Title: Sus scrofa XP_020940028.1, drebrin isoform X3

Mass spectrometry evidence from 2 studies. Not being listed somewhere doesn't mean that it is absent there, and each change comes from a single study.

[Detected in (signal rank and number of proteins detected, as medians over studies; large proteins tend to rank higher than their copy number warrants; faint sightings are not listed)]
muscle satellite cells; #360 of 2700 (1 study)
skeletal muscle; #890 of 2100 (1 study)
skeletal muscle (thigh); #960 of 1700 (1 study)
skeletal muscle (upper arm); #950 of 1600 (1 study)